Title: House dust mite sensitization versus saline in microdissected airways of female BALB/c mice: polar metabolites (HILIC positive mode)

Female BALB/c mice were sensitized intranasally to house dust mite allergen, or given saline, then challenged on days 12–14. Both groups breathed filtered air. Allergen challenge produces eosinophilic inflammation and mucus overproduction in the airways. Polar metabolites of the dissected airway tree were measured by hydrophilic interaction LC-MS in positive ion mode.

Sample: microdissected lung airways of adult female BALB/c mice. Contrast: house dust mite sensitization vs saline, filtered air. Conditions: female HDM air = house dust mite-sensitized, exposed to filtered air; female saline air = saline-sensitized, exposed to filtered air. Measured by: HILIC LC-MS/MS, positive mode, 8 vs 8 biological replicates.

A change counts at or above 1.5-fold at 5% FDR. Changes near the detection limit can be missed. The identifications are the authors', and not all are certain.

Of 135 compounds compared, 17 were higher and 6 lower in “female HDM air” than in “female saline air”.

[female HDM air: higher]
Glu-Ser: 27×, 8/8 agree, q=0.0002; LPC O-18:1: 5.5×, 8/8 agree, q=3e-06; Glutathione: 3.7×, 8/8 agree, q=0.0009; Uridine: 3.6×, 8/8 agree, q=0.02; N-Acetyllactosamine: 3.6×, 8/8 agree, q=0.002; Leucyl-Leucine: 3.4×, 8/8 agree, q=0.02; Galacto-N-biose: 2.5×, 7/8 agree, q=0.03; Ala-Ala: 2.5×, 8/8 agree, q=0.01; LPC O-16:0: 2.4×, 8/8 agree, q=1e-05; Deoxycytidine: 2.3×, 8/8 agree, q=0.0003; Galactosamine 1-phosphate: 2.3×, 8/8 agree, q=0.04; N-Acetyl-beta-alanine: 2×, 7/8 agree, q=0.006; Cytidine 2',3'-cyclic phosphate: 1.9×, 8/8 agree, q=0.02; Dimethylarginine: 1.8×, 8/8 agree, q=0.003; Cytosine: 1.8×, 7/8 agree, q=0.01; Ergothioneine: 1.8×, 8/8 agree, q=0.005; S-Lactoylglutathione: 1.8×, 7/8 agree, q=0.04.

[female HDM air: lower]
6-Keto-prostaglandin F1alpha: 4.4×, 7/7 agree, q=0.04; Serotonin: 3.2×, 8/8 agree, q=9e-05; S-Adenosylhomocysteine: 2.3×, 8/8 agree, q=0.002; Adenine: 1.9×, 8/8 agree, q=0.007; Choline: 1.7×, 8/8 agree, q=0.0001; Betaine aldehyde: 1.6×, 7/8 agree, q=0.05.

Allergen exposure raises N-acetyllactosamine and galacto-N-biose, disaccharide units of O-linked mucin glycans, and the related galactosamine 1-phosphate, along with glutathione and several small dipeptides. The top-ranked dipeptide assignment (Glu-Ser) is tentative. On the falling side are the prostacyclin breakdown product 6-keto-prostaglandin F1alpha, serotonin and choline.